pfas-1 – Probable phosphoribosylformylglycinamidine synthase, Caenorhabditis elegans

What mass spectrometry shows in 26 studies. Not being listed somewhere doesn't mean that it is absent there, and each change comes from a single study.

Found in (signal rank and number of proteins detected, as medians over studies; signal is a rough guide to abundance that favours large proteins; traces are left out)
dauer larva	no. 530 of 3100 (1 study)
larva	no. 760 of 3300 (1 study)
adult worm	no. 610 of 2100 (1 study)
young adult	no. 1400 of 5200 (2 studies, 1200 to 1600)
whole animal	no. 1500 of 4700 (4 studies, 720 to 1900)
whole worm	no. 930 of 1400 (1 study)
gravid adult	no. 1500 of 3400 (1 study)
whole body	no. 2100 of 5100 (8 studies, middle half 1500 to 2800)
whole organism	no. 2000 of 4100 (6 studies, 960 to 2500)
L4 larva	no. 3000 of 6000 (1 study)

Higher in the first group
single whole adult Caenorhabditis elegans worms | adult day 10 vs adult day 1 | 1.7x (n=10)
single whole adult Caenorhabditis elegans worms | adult day 5 vs adult day 1 | 1.6x (n=11)
insoluble fraction of lysate from non-synchronized hsp-17 deletion Caenorhabditis elegans heated at 37 °C | added Sip1 vs no added chaperone | 6.7x (n=4)
whole adult C. elegans worms | day 15 vs day 1 of adulthood, wild type | 2x (n=4)
whole adult Caenorhabditis elegans worms fed E. coli HT115 | adult day 12 vs adult day 2, both control RNAi | 3x (n=5)

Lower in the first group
insoluble protein aggregates from Caenorhabditis elegans | day 6 vs day 0, wild type | 2.6x (n=3)
soluble fraction of lysate from non-synchronized hsp-17 deletion Caenorhabditis elegans heated at 37 °C | added Sip1 vs no added chaperone | 2x (n=4)
whole adult Caenorhabditis elegans worms fed E. coli HT115 | tif-1A RNAi vs control RNAi at adult day 12 | 1.8x (n=5)
whole 4-day-old adult Caenorhabditis elegans EG1285 unc-47p::GFP GABAergic reporter worms | 200 µg/mL silica nanoparticles vs water mock control | 3x (n=6)

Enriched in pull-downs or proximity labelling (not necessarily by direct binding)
streptavidin pull-downs from Caenorhabditis elegans worms | UFD-3 TurboID pull-down vs no TurboID control | 14x (n=3)
antiserum co-immunoprecipitations from lysate of mixed-stage Caenorhabditis elegans worms | Sip1 pull-down vs pre-immune serum control, at 37 °C | 5x (n=3)
antiserum co-immunoprecipitations from lysate of mixed-stage Caenorhabditis elegans worms | Hsp16.2 pull-down vs pre-immune serum control, at 37 °C | 6.1x (n=3)